# ST6GALNAC6 – Alpha-N-acetylgalactosaminide alpha-2,6-sialyltransferase 6, Homo sapiens

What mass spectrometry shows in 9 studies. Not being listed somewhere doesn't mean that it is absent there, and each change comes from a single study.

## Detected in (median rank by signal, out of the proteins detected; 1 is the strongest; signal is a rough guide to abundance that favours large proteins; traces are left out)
  colon  #1800 of 4400 (2 studies, 780 to 2800)
  colon mucosa  #2700 of 4900 (1 study)
  colorectal tumor  #3900 of 10000 (1 study)
  colon goblet cells  #3600 of 6800 (1 study)
  anterior lens capsule  #3300 of 5500 (1 study)
  colon organoids  #4100 of 6800 (1 study)

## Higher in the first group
  extracellular vesicles isolated from human amniotic fluid | term vs second trimester gestation | 1.9-fold (n=6)

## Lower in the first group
  extracellular vesicles isolated from the interstitium of human colon tissue | colon tumour vs non-tumour mucosa | 7.2-fold (n=10)
  colon tissue from colorectal cancer patients | colorectal cancer tumor vs adjacent normal tissue | 1.7-fold (n=45)
  human induced pluripotent stem cells 201B7 vs human dermal fibroblasts HDF1388 in culture | iPSC 201B7 vs parental dermal fibroblasts | quantified only in Fibroblasts (n=3)